Arabidopsis thaliana RPL2-C (Large ribosomal subunit protein uL2my, C-terminal part)

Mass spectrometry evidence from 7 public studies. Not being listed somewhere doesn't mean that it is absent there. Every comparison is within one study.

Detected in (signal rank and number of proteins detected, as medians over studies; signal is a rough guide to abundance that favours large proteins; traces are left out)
mature pollen — #1500 of 3700 (1 study)
whole plant — #2700 of 7700 (2 studies, 2000 to 3300)
cell suspension culture — #2200 of 4800 (1 study)

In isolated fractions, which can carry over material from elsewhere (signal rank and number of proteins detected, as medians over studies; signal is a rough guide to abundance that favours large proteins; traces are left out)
root, plasma membrane — #1200 of 4800 (1 study)

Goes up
nitrogen starvation vs control with nitrogen, in Arabidopsis thaliana Col-0 plants: 2.1× (n=4)

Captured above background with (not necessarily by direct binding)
SPL-GFP anti-GFP pull-down vs input, in anti-GFP pull-downs from nuclear extracts of induced inflorescences of Arabidopsis thaliana pSPL:SPL-GFP pAP1:AP1-GR ap1 cal plants at 9 days after induction vs nuclear extracts of induced inflorescences of Arabidopsis thaliana pSPL:SPL-GFP pAP1:AP1-GR ap1 cal plants at 9 days after induction: 5.7× (n=4)
TurboID-ROP6 pull-down vs TurboID-YFP alone, both mock-treated, in streptavidin pull-downs from 7-day-old Arabidopsis thaliana seedlings expressing TurboID-Venus-ROP6 vs streptavidin pull-downs from 7-day-old Arabidopsis thaliana seedlings expressing TurboID-YFP: 3.9× (n=3)